# Uncharacterized protein, isoform O (BcDNA:RH27395), Drosophila melanogaster [A0A0B4K897]

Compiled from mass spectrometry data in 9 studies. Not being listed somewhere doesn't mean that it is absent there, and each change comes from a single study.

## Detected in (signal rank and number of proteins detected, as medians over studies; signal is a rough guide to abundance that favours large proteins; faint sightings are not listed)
- testis  no. 270 of 5700 (1 study)
- head  no. 880 of 5100 (2 studies, 600 to 1200)
- whole body  no. 860 of 4300 (2 studies, 590 to 1100)

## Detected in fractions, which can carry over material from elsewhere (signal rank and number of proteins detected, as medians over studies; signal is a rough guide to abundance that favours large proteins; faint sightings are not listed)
- brain, mitochondria  no. 450 of 2000 (1 study)

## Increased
- indirect flight muscles of adult Drosophila melanogaster; salm knockdown vs wild type: 3.5-fold (n=2)

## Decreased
- fat body of third instar Drosophila melanogaster larvae; POLγ exonuclease-deficient mtDNA mutator vs tamas wild-type control: 1.5-fold (n=4)
- dissected guts of adult female Drosophila melanogaster; P. entomophila infection (16 h) vs uninfected: 2.4-fold (n=5)

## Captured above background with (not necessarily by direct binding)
- streptavidin pull-downs from testes lysates of Drosophila expressing GFP nanobody-TurboID; Cmb:GFP with GFP nanobody-TurboID vs flies without Cmb:GFP: 2.2-fold (n=3)

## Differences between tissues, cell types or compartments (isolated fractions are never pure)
- Drosophila melanogaster; jump muscle vs flight muscle: 2.6-fold higher (n=2)